**Newly synthesized secreted proteins of wild-type human WI-26 lung fibroblasts [1-246 of 1971]**

WI-26 is an SV40-transformed line of human lung fibroblasts. The cells were fed the azide-bearing methionine analog azidohomoalanine for a day in SILAC medium, so that newly made proteins carry the analog. Proteins released into the medium were then covalently captured on alkyne beads by click chemistry and identified by mass spectrometry.

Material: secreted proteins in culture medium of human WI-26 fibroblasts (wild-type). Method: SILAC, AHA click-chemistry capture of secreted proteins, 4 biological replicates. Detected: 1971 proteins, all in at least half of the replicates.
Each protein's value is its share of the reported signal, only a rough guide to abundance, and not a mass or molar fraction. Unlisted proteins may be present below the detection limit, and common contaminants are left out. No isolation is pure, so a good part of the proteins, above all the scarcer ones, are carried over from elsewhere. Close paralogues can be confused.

1. COL1A1 – Collagen alpha-1(I) chain [P02452] | 4.6%, known location: secreted and extracellular space
2. QSOX1 – Sulfhydryl oxidase 1 [O00391] | 3.6%, known location: Golgi and secreted
3. COL6A3 – Collagen alpha-3(VI) chain [P12111] | 2.6%, known location: secreted and extracellular space
4. COL1A2 – Collagen alpha-2(I) chain [P08123] | 2.2%, known location: secreted and extracellular space
5. COL12A1 – Collagen alpha-1(XII) chain [Q99715] | 2.2%, known location: secreted and extracellular space
6. NUCB1 – Nucleobindin-1 [Q02818] | 1.8%, known location: Golgi and cytoplasm
7. PKM – Pyruvate kinase PKM [P14618] | 1.8%, known location: cytoplasm and nucleus
8. SERPINE1 – Plasminogen activator inhibitor 1 [P05121] | 1.8%, known location: secreted
9. TGFBI – Transforming growth factor-beta-induced protein ig-h3 [Q15582] | 1.7%, known location: secreted and extracellular space
10. FN1 – Fibronectin [P02751] | 1.7%, known location: secreted and extracellular space
11. HSPA1B/HSPA1A – Heat shock 70 kDa protein 1B [P0DMV9] | 1.5%, known location: cytoplasm and cytoskeleton
12. CLSTN1 – Calsyntenin-1 [O94985] | 1.5%, known location: postsynaptic cell membrane and endoplasmic reticulum
13. ACTN4 – Alpha-actinin-4 [O43707] | 1.2%, known location: nucleus and cytoplasm
14. FLNA – Filamin-A [P21333] | 1.1%, known location: cytoplasm and cell cortex
15. HSP90AA1 – Heat shock protein HSP 90-alpha [P07900] | 1%, known location: nucleus and cytoplasm
16. FSTL1 – Follistatin-related protein 1 [Q12841] | 0.95%, known location: secreted
17. MSN – Moesin [P26038] | 0.92%, known location: cell membrane and cytoplasm
18. VIM – Vimentin [P08670] | 0.9%, known location: cytoplasm and cytoskeleton
19. GAPDH – Glyceraldehyde-3-phosphate dehydrogenase [P04406] | 0.9%, known location: cytoplasm and cytosol
20. B2M – Beta-2-microglobulin [P61769] | 0.88%, known location: secreted and cell surface
21. ALDOA – Fructose-bisphosphate aldolase A [P04075] | 0.86%, known location: cytoplasm and myofibril
22. COL5A2 – Collagen alpha-2(V) chain [P05997] | 0.84%, known location: secreted and extracellular space
23. NUCB2 – Nucleobindin-2 [P80303] | 0.8%, known location: Golgi and membrane
24. ENO1 – Alpha-enolase [P06733] | 0.79%, known location: cytoplasm and cell membrane
25. LAMC1 – Laminin subunit gamma-1 [P11047] | 0.78%, known location: secreted and extracellular space
26. MMP1 – Interstitial collagenase [P03956] | 0.7%, known location: secreted and extracellular space
27. FBN1 – Fibrillin-1 [P35555] | 0.67%, known location: secreted and extracellular space
28. ACTB – Actin, cytoplasmic 1 [P60712] | 0.66%, known location: cytoplasm and cytoskeleton
29. PXDN – Peroxidasin homolog [Q92626] | 0.66%, known location: secreted and extracellular space
30. HSPA8 – Heat shock cognate 71 kDa protein [P19120] | 0.65%, known location: cytoplasm and melanosome
31. CFL1 – Cofilin-1 [P23528] | 0.64%, known location: nucleus and cytoplasm
32. TPI1 – Triosephosphate isomerase [P60174] | 0.63%, known location: cytoplasm
33. TPM4 – Tropomyosin alpha-4 chain [P67936] | 0.62%, known location: cytoplasm and cytoskeleton
34. AHNAK – Neuroblast differentiation-associated protein AHNAK [Q09666] | 0.6%, known location: nucleus
35. LMNA – Prelamin-A/C [P02545] | 0.56%, known location: nucleus and nucleoplasm
36. COL6A1 – Collagen alpha-1(VI) chain [P12109] | 0.56%, known location: secreted and extracellular space
37. SPARC – SPARC [P13213] | 0.55%, known location: secreted and extracellular space
38. YWHAE – 14-3-3 protein epsilon [P62261] | 0.53%, known location: nucleus and cytoplasm
39. PPIA – Peptidyl-prolyl cis-trans isomerase A [P62937] | 0.53%, known location: cytoplasm and secreted
40. APP – Amyloid-beta precursor protein [P05067] | 0.52%, known location: cell membrane and membrane
41. LDHA – L-lactate dehydrogenase A chain [P00338] | 0.52%, known location: cytoplasm
42. PCSK9 – Proprotein convertase subtilisin/kexin type 9 [Q8NBP7] | 0.5%, known location: cytoplasm and secreted
43. MYH9 – Myosin-9 [P35579] | 0.5%, known location: cytoplasm and cytoskeleton
44. TIMP2 – Metalloproteinase inhibitor 2 [P16035] | 0.5%, known location: secreted
45. COL4A2 – Collagen alpha-2(IV) chain [P08572] | 0.48%, known location: secreted and extracellular space
46. UBA52/RPS27A/UBB/… – Ubiquitin-ribosomal protein eL40 fusion protein [P63048] | 0.48%, known location: cytoplasm and nucleus
47. PFN1 – Profilin-1 [P07737] | 0.48%, known location: cytoplasm and cytoskeleton
48. TLN1 – Talin-1 [Q9Y490] | 0.46%, known location: cell projection and ruffle membrane
49. STMN1 – Stathmin [Q3T0C7] | 0.46%, known location: cytoplasm and cytoskeleton
50. TAGLN2 – Transgelin-2 [P37802] | 0.43%
51. SERPINE2 – Glia-derived nexin [P07093] | 0.43%, known location: secreted and extracellular space
52. DAG1 – Dystroglycan 1 [Q14118] | 0.42%, known location: secreted and extracellular space
53. P4HB – Protein disulfide-isomerase [P07237] | 0.41%, known location: endoplasmic reticulum and melanosome
54. LTBP1 – Latent-transforming growth factor beta-binding protein 1 [Q14766] | 0.39%, known location: secreted and extracellular space
55. VCL – Vinculin [P18206] | 0.39%, known location: cell membrane and cell junction
56. ECM1 – Extracellular matrix protein 1 [Q16610] | 0.38%, known location: secreted and extracellular space
57. C1R – Complement C1r subcomponent [P00736] | 0.38%, known location: secreted and cell surface
58. SDF4 – 45 kDa calcium-binding protein [Q9BRK5] | 0.38%, known location: Golgi and cytoplasm
59. FLNB – Filamin-B [O75369] | 0.37%, known location: cytoplasm and cell cortex
60. VCP – Transitional endoplasmic reticulum ATPase [P55072] | 0.36%, known location: cytoplasm and cytosol
61. LOXL2 – Lysyl oxidase homolog 2 [Q9Y4K0] | 0.36%, known location: secreted and extracellular space
62. YWHAZ – 14-3-3 protein zeta/delta [P63103] | 0.35%, known location: cytoplasm and melanosome
63. CSPG4 – Chondroitin sulfate proteoglycan 4 [Q6UVK1] | 0.35%, known location: cell membrane and apical cell membrane
64. FLNC – Filamin-C [Q14315] | 0.34%, known location: cytoplasm and membrane
65. HSP90AB1 – Heat shock protein HSP 90-beta [P08238] | 0.34%, known location: cytoplasm and melanosome
66. LDHB – L-lactate dehydrogenase B chain [P07195] | 0.34%, known location: cytoplasm and mitochondrion
67. PLS3 – Plastin-3 [P13797] | 0.34%, known location: cytoplasm
68. CTSB – Cathepsin B [P07858] | 0.34%, known location: lysosome and melanosome
69. PGK1 – Phosphoglycerate kinase 1 [P00558] | 0.34%, known location: cytoplasm and cytosol
70. TIMP1 – Metalloproteinase inhibitor 1 [P01033] | 0.34%, known location: secreted
71. ACTN1 – Alpha-actinin-1 [P12814] | 0.33%, known location: cytoplasm and cytoskeleton
72. PTX3 – Pentraxin-related protein PTX3 [P26022] | 0.32%, known location: secreted
73. STC2 – Stanniocalcin-2 [O76061] | 0.32%, known location: secreted
74. EZR – Ezrin [P15311] | 0.31%, known location: apical cell membrane and cell projection
75. NPM1 – Nucleophosmin [P06748] | 0.31%, known location: nucleus and nucleolus
76. IGFBP4 – Insulin-like growth factor-binding protein 4 [P22692] | 0.31%, known location: secreted
77. NME2/NME2P1 – Nucleoside diphosphate kinase B [P22392] | 0.3%, known location: cytoplasm and cell projection
78. CDH2 – Cadherin-2 [P19022] | 0.3%, known location: cell membrane and sarcolemma
79. LGALS1 – Galectin-1 [P09382] | 0.29%, known location: secreted and extracellular space
80. HSPG2 – Basement membrane-specific heparan sulfate proteoglycan core protein [P98160] | 0.29%, known location: secreted and extracellular space
81. CST3 – Cystatin-C [P01034] | 0.29%, known location: secreted
82. VASN – Vasorin [Q6EMK4] | 0.28%, known location: membrane and secreted
83. STIP1 – Stress-induced-phosphoprotein 1 [P31948] | 0.28%, known location: cytoplasm and nucleus
84. HNRNPA2B1 – Heterogeneous nuclear ribonucleoproteins A2/B1 [P22626] | 0.28%, known location: nucleus and nucleoplasm
85. NID1 – Nidogen-1 [P14543] | 0.28%, known location: secreted and extracellular space
86. CALU – Calumenin [O43852] | 0.28%, known location: endoplasmic reticulum and Golgi
87. SPTAN1 – Spectrin alpha chain, non-erythrocytic 1 [Q13813] | 0.27%, known location: cytoplasm and cytoskeleton
88. CLEC11A – C-type lectin domain family 11 member A [Q9Y240] | 0.27%, known location: cytoplasm and secreted
89. PSAP – Prosaposin [P07602] | 0.27%, known location: lysosome and secreted
90. PGAM1 – Phosphoglycerate mutase 1 [P18669] | 0.26%
91. IGFBP6 – Insulin-like growth factor-binding protein 6 [P24592] | 0.26%, known location: secreted
92. CPA4 – Carboxypeptidase A4 [Q9UI42] | 0.26%, known location: secreted
93. PLEC – Plectin [Q15149] | 0.25%, known location: cytoplasm and cytoskeleton
94. DNAJB11 – DnaJ homolog subfamily B member 11 [Q9UBS4] | 0.25%, known location: endoplasmic reticulum
95. GDI2 – Rab GDP dissociation inhibitor beta [P50395] | 0.25%, known location: cytoplasm and membrane
96. PRDX1 – Peroxiredoxin-1 [Q06830] | 0.24%, known location: cytoplasm and melanosome
97. FBN2 – Fibrillin-2 [P35556] | 0.24%, known location: secreted and extracellular space
98. HSPA5 – Endoplasmic reticulum chaperone BiP [P11021] | 0.24%, known location: endoplasmic reticulum and melanosome
99. DCN – Decorin [P07585] | 0.23%, known location: secreted and extracellular space
100. SFRP1 – Secreted frizzled-related protein 1 [Q8N474] | 0.23%, known location: secreted
101. CLIC4 – Chloride intracellular channel protein 4 [Q9Y696] | 0.23%, known location: cytoplasm and cytoskeleton
102. ANXA2/ANXA2P2 – Annexin A2 [P07355] | 0.23%, known location: secreted and extracellular space
103. SPTBN1 – Spectrin beta chain, non-erythrocytic 1 [Q01082] | 0.23%, known location: cytoplasm and cytoskeleton
104. APLP2 – Amyloid beta precursor like protein 2 [Q06481] | 0.22%, known location: cell membrane and nucleus
105. LGALS3BP – Galectin-3-binding protein [Q08380] | 0.21%, known location: secreted and extracellular space
106. HSP90B1 – Endoplasmin [P14625] | 0.21%, known location: endoplasmic reticulum and sarcoplasmic reticulum lumen
107. ALCAM – CD166 antigen [Q13740] | 0.21%, known location: cell membrane and cell projection
108. TXN – Thioredoxin [P10599] | 0.2%, known location: nucleus and cytoplasm
109. LAMB2 – Laminin subunit beta-2 [P55268] | 0.2%, known location: secreted and extracellular space
110. SEMA7A – Semaphorin-7A [O75326] | 0.2%, known location: cell membrane
111. LDLR – Low-density lipoprotein receptor [P01130] | 0.19%, known location: cell membrane and membrane
112. CLU – Clusterin [P10909] | 0.19%, known location: secreted and cytoplasm
113. MAP4 – Microtubule-associated protein 4 [P27816] | 0.19%, known location: cytoplasm and cytoskeleton
114. CALR – Calreticulin [P27797] | 0.19%, known location: endoplasmic reticulum and cytoplasm
115. PAM – Peptidyl-glycine alpha-amidating monooxygenase [P19021] | 0.19%, known location: cytoplasmic vesicle and secretory vesicle membrane
116. MATN2 – Matrilin-2 [O00339] | 0.18%, known location: secreted
117. NCL – Nucleolin [P19338] | 0.18%, known location: nucleus and nucleolus
118. ARHGDIA – Rho GDP-dissociation inhibitor 1 [P52565] | 0.18%, known location: cytoplasm
119. PARK7 – Parkinson disease protein 7 [Q99497] | 0.18%, known location: cell membrane and cytoplasm
120. HNRNPK – Heterogeneous nuclear ribonucleoprotein K [P61978] | 0.17%, known location: cytoplasm and nucleus
121. MDH2 – Malate dehydrogenase, mitochondrial [P40926] | 0.17%, known location: mitochondrion
122. AXL – Tyrosine-protein kinase receptor UFO [P30530] | 0.17%, known location: cell membrane
123. PLOD1 – Procollagen-lysine,2-oxoglutarate 5-dioxygenase 1 [Q02809] | 0.17%, known location: rough endoplasmic reticulum membrane
124. PTPRF – Receptor-type tyrosine-protein phosphatase F [P10586] | 0.16%, known location: membrane
125. PRDX6 – Peroxiredoxin-6 [P30041] | 0.16%, known location: cytoplasm and lysosome
126. COL3A1 – Collagen alpha-1(III) chain [P02461] | 0.16%, known location: secreted and extracellular space
127. ADAM9 – Disintegrin and metalloproteinase domain-containing protein 9 [Q13443] | 0.16%, known location: cell membrane and secreted
128. NUDC – Nuclear migration protein nudC [Q9Y266] | 0.16%, known location: cytoplasm and cytoskeleton
129. GRN – Progranulin [P28799] | 0.15%, known location: secreted and lysosome
130. PPIB – Peptidyl-prolyl cis-trans isomerase B [P23284] | 0.15%, known location: virion and endoplasmic reticulum
131. HNRNPA1 – Heterogeneous nuclear ribonucleoprotein A1 [P09867] | 0.15%, known location: nucleus and cytoplasm
132. CLTC – Clathrin heavy chain 1 [P49951] | 0.15%, known location: cytoplasmic vesicle membrane and membrane
133. MFGE8 – Lactadherin [Q08431] | 0.15%, known location: membrane and secreted
134. COL8A1 – Collagen alpha-1(VIII) chain [P27658] | 0.15%, known location: secreted and extracellular space
135. ANXA1 – Annexin A1 [P04083] | 0.15%, known location: nucleus and cytoplasm
136. KPNB1 – Importin subunit beta-1 [Q14974] | 0.14%, known location: cytoplasm and nucleus
137. CD109 – CD109 antigen [Q6YHK3] | 0.14%, known location: cell membrane
138. CTSD – Cathepsin D [P07339] | 0.14%, known location: lysosome and melanosome
139. YBX1 – Y-box-binding protein 1 [P67809] | 0.14%, known location: cytoplasm and nucleus
140. CAP1 – Adenylyl cyclase-associated protein 1 [Q01518] | 0.14%, known location: cell membrane
141. PVR – Poliovirus receptor [P15151] | 0.13%, known location: cell membrane and secreted
142. LMAN2 – Vesicular integral-membrane protein VIP36 [Q12907] | 0.13%, known location: endoplasmic reticulum and Golgi
143. UCHL1 – Ubiquitin carboxyl-terminal hydrolase isozyme L1 [P09936] | 0.13%, known location: cytoplasm and endoplasmic reticulum
144. DKK3 – Dickkopf-related protein 3 [Q9UBP4] | 0.13%, known location: secreted
145. GALNT2 – Polypeptide N-acetylgalactosaminyltransferase 2 [Q10471] | 0.13%, known location: Golgi and secreted
146. PCOLCE – Procollagen C-endopeptidase enhancer 1 [Q15113] | 0.12%, known location: secreted
147. TAGLN – Transgelin [Q01995] | 0.12%, known location: cytoplasm
148. PDIA4 – Protein disulfide-isomerase A4 [P13667] | 0.12%, known location: endoplasmic reticulum and melanosome
149. HMGB1 – High mobility group protein B1 [P10103] | 0.12%, known location: nucleus and chromosome
150. GPC1 – Glypican-1 [P35052] | 0.12%, known location: cell membrane and endosome
151. LASP1 – LIM and SH3 domain protein 1 [Q14847] | 0.12%, known location: cytoplasm and cell cortex
152. RBBP4 – Histone-binding protein RBBP4 [Q09028] | 0.11%, known location: nucleus and chromosome
153. HYOU1 – Hypoxia up-regulated protein 1 [Q9Y4L1] | 0.11%, known location: endoplasmic reticulum
154. TNC – Tenascin [P24821] | 0.11%, known location: secreted and extracellular space
155. CTNNA1 – Catenin alpha-1 [P35221] | 0.11%, known location: cytoplasm and cytoskeleton
156. CALM – Calmodulin [P62157] | 0.11%, known location: cytoplasm and cytoskeleton
157. PDIA3 – Protein disulfide-isomerase A3 [P30101] | 0.11%, known location: endoplasmic reticulum and melanosome
158. TXNRD1 – Thioredoxin reductase 1, cytoplasmic [Q16881] | 0.11%, known location: cytoplasm and nucleus
159. GOLM1 – Golgi membrane protein 1 [Q8NBJ4] | 0.11%, known location: Golgi
160. HSPH1 – Heat shock protein 105 kDa [Q92598] | 0.11%, known location: cytoplasm
161. HSPA6 – Heat shock 70 kDa protein 6 [P17066] | 0.11%
162. TALDO1 – Transaldolase [P37837] | 0.11%, known location: nucleus and cytoplasm
163. FUCA2 – Plasma alpha-L-fucosidase [Q9BTY2] | 0.11%, known location: secreted
164. AKR1B1 – Aldo-keto reductase family 1 member B1 [P15121] | 0.1%, known location: cytoplasm
165. EIF5A – Eukaryotic translation initiation factor 5A-1 [Q6EWQ7] | 0.1%, known location: cytoplasm and nucleus
166. CHID1 – Chitinase domain-containing protein 1 [Q9BWS9] | 0.1%, known location: secreted and lysosome
167. PTPRS – Receptor-type tyrosine-protein phosphatase S [Q13332] | 0.1%, known location: cell membrane and cell projection
168. HLA-A – HLA class I histocompatibility antigen, A alpha chain [P04439] | 0.099%, known location: cell membrane and endoplasmic reticulum
169. METRNL – Meteorin-like protein [Q641Q3] | 0.098%, known location: secreted
170. ARF1/ARF3/ARF2 – ADP-ribosylation factor 1 [P84080] | 0.098%, known location: Golgi and synapse
171. MAPRE1 – Microtubule-associated protein RP/EB family member 1 [Q15691] | 0.096%, known location: cytoplasm and cytoskeleton
172. NEO1 – Neogenin [Q92859] | 0.095%, known location: cell membrane
173. UBE2L3 – Ubiquitin-conjugating enzyme E2 L3 [Q3MHP1] | 0.095%, known location: nucleus and cytoplasm
174. COTL1 – Coactosin-like protein [Q14019] | 0.095%, known location: cytoplasm and cytoskeleton
175. MDH1 – Malate dehydrogenase, cytoplasmic [P40925] | 0.095%, known location: cytoplasm and cytosol
176. G3BP1 – Ras GTPase-activating protein-binding protein 1 [Q13283] | 0.095%, known location: cytoplasm and cytosol
177. EEF1G – Elongation factor 1-gamma [P26641] | 0.095%
178. YWHAG – 14-3-3 protein gamma [P61981] | 0.095%, known location: cytoplasm and cytosol
179. HSPD1 – 60 kDa heat shock protein, mitochondrial [P10809] | 0.094%, known location: mitochondrion
180. EEF1D – Elongation factor 1-delta [P29692] | 0.093%, known location: nucleus
181. CDC37 – Hsp90 co-chaperone Cdc37 [Q16543] | 0.092%, known location: cytoplasm
182. SDC4 – Syndecan-4 [P31431] | 0.092%, known location: membrane and secreted
183. HSPA13 – Heat shock 70 kDa protein 13 [P48723] | 0.092%, known location: microsome and endoplasmic reticulum
184. GGH – Gamma-glutamyl hydrolase [Q92820] | 0.092%, known location: secreted and extracellular space
185. LAMB1 – Laminin subunit beta-1 [P07942] | 0.089%, known location: secreted and extracellular space
186. GANAB – Neutral alpha-glucosidase AB [Q14697] | 0.089%, known location: endoplasmic reticulum and Golgi
187. ENPP2 – Autotaxin [Q13822] | 0.088%, known location: secreted
188. DNAJC8 – DnaJ homolog subfamily C member 8 [O75937] | 0.088%, known location: nucleus
189. PSME1 – Proteasome activator complex subunit 1 [Q06323] | 0.088%
190. YWHAB – 14-3-3 protein beta/alpha [P31946] | 0.088%, known location: cytoplasm and melanosome
191. TPM1 – Tropomyosin alpha-1 chain [P09493] | 0.085%, known location: cytoplasm and cytoskeleton
192. SERPINB2 – Plasminogen activator inhibitor 2 [P05120] | 0.084%, known location: cytoplasm and secreted
193. NRP1 – Neuropilin-1 [O14786] | 0.084%, known location: secreted and mitochondrion
194. IQGAP1 – Ras GTPase-activating-like protein IQGAP1 [P46940] | 0.082%, known location: cell membrane and nucleus
195. THBS1 – Thrombospondin-1 [P07996] | 0.082%, known location: secreted and cell surface
196. PEBP1 – Phosphatidylethanolamine-binding protein 1 [P30086] | 0.081%, known location: cytoplasm
197. HSPE1 – 10 kDa heat shock protein, mitochondrial [P61603] | 0.081%, known location: mitochondrion
198. GM2A – Ganglioside GM2 activator [P17900] | 0.081%, known location: lysosome
199. NOMO1/NOMO3/NOMO2 – BOS complex subunit NOMO1 [Q15155] | 0.081%, known location: endoplasmic reticulum
200. CORO1C – Coronin-1C [Q9ULV4] | 0.081%, known location: cell membrane and cell projection
201. PSME2 – Proteasome activator complex subunit 2 [Q9UL46] | 0.079%
202. MINPP1 – Multiple inositol polyphosphate phosphatase 1 [Q9UNW1] | 0.079%, known location: endoplasmic reticulum and secreted
203. IPO5 – Importin-5 [O00410] | 0.079%, known location: cytoplasm and nucleus
204. VEGFC – Vascular endothelial growth factor C [P49767] | 0.078%, known location: secreted
205. PDCD6IP – Programmed cell death 6-interacting protein [Q8WUM4] | 0.078%, known location: cytoplasm and cytosol
206. GOT2 – Aspartate aminotransferase, mitochondrial [P00505] | 0.077%, known location: mitochondrion and cell membrane
207. ETFA – Electron transfer flavoprotein subunit alpha, mitochondrial [P13804] | 0.077%, known location: mitochondrion
208. CCT8 – T-complex protein 1 subunit theta [P50990] | 0.076%, known location: cytoplasm and cytoskeleton
209. HNRNPD – Heterogeneous nuclear ribonucleoprotein D0 [Q14103] | 0.076%, known location: nucleus and cytoplasm
210. GLO1 – Lactoylglutathione lyase [Q04760] | 0.076%
211. GSTO1 – Glutathione S-transferase omega-1 [P78417] | 0.075%, known location: cytoplasm and cytosol
212. UBE2N – Ubiquitin-conjugating enzyme E2 N [Q0P5K3] | 0.074%
213. HARS1 – Histidine--tRNA ligase, cytoplasmic [P12081] | 0.073%, known location: cytoplasm
214. SEPTIN2 – Septin-2 [Q15019] | 0.073%, known location: cytoplasm and cytoskeleton
215. WDR1 – WD repeat-containing protein 1 [O75083] | 0.072%, known location: cytoplasm and cytoskeleton
216. RAN – GTP-binding nuclear protein Ran [Q3T054] | 0.072%, known location: nucleus and cytoplasm
217. HEXB – Beta-hexosaminidase subunit beta [P07686] | 0.072%, known location: lysosome and cytoplasmic vesicle
218. EIF4G1 – Eukaryotic translation initiation factor 4 gamma 1 [Q04637] | 0.072%, known location: cytoplasm and nucleus
219. CTSL – Procathepsin L [P07711] | 0.072%, known location: lysosome and apical cell membrane
220. SUMO2 – Small ubiquitin-related modifier 2 [P61955] | 0.072%, known location: nucleus and pml body
221. LOX – Protein-lysine 6-oxidase [P28300] | 0.071%, known location: secreted and extracellular space
222. S100A11 – Protein S100-A11 [P31949] | 0.071%, known location: cytoplasm and nucleus
223. TKT – Transketolase [P29401] | 0.07%
224. ALDOC – Fructose-bisphosphate aldolase C [P09972] | 0.07%
225. FSCN1 – Fascin [Q16658] | 0.07%, known location: cytoplasm and cytosol
226. BAG3 – BAG family molecular chaperone regulator 3 [O95817] | 0.07%, known location: nucleus and cytoplasm
227. SKP1 – S-phase kinase-associated protein 1 [Q3ZCF3] | 0.069%
228. PLOD3 – Multifunctional procollagen lysine hydroxylase and glycosyltransferase LH3 [O60568] | 0.069%, known location: rough endoplasmic reticulum and endoplasmic reticulum
229. TUBA1B/TUBA4A/TUBA1C/… – Tubulin alpha-1B chain [P68363] | 0.069%, known location: cytoplasm and cytoskeleton
230. NME1 – Nucleoside diphosphate kinase A [P15531] | 0.069%, known location: cytoplasm and nucleus
231. CCDC80 – Coiled-coil domain-containing protein 80 [Q76M96] | 0.069%, known location: secreted and extracellular space
232. DDT/DDTL – D-dopachrome decarboxylase [P30046] | 0.068%, known location: cytoplasm
233. ST13/ST13P5/ST13P4 – Hsc70-interacting protein [P50502] | 0.067%, known location: cytoplasm
234. RDX – Radixin [P35241] | 0.067%, known location: cell membrane and cytoplasm
235. CAND1 – Cullin-associated NEDD8-dissociated protein 1 [Q86VP6] | 0.067%, known location: cytoplasm and nucleus
236. PRKCSH – Glucosidase 2 subunit beta [P14314] | 0.067%, known location: endoplasmic reticulum
237. PLOD2 – Procollagen-lysine,2-oxoglutarate 5-dioxygenase 2 [O00469] | 0.067%, known location: rough endoplasmic reticulum membrane
238. FKBP4 – Peptidyl-prolyl cis-trans isomerase FKBP4 [Q02790] | 0.066%, known location: cytoplasm and cytosol
239. SH3BGRL3 – SH3 domain-binding glutamic acid-rich-like protein 3 [Q3ZCL8] | 0.066%, known location: cytoplasm and cytosol
240. LGALS3 – Galectin-3 [P17931] | 0.066%, known location: cytoplasm and nucleus
241. IGF2R – Cation-independent mannose-6-phosphate receptor [P11717] | 0.066%, known location: Golgi and endosome membrane
242. PLAT – Tissue-type plasminogen activator [P00750] | 0.065%, known location: secreted and extracellular space
243. NASP – Nuclear autoantigenic sperm protein [P49321] | 0.065%, known location: cytoplasm and nucleus
244. CSTB – Cystatin-B [P04080] | 0.065%, known location: cytoplasm and nucleus
245. TPD52L2 – Tumor protein D54 [O43399] | 0.064%
246. RELN – Reelin [P78509] | 0.064%, known location: secreted and extracellular space

Extracellular matrix and matrix-remodelling proteins lead the list, including type I, VI and XII collagens, fibronectin, TGFBI, SERPINE1 and MMP1, as expected for fibroblasts. Abundant cytosolic proteins such as glycolytic enzymes, heat shock proteins and actin are also present; these are commonly released by damaged or dying cells into culture medium.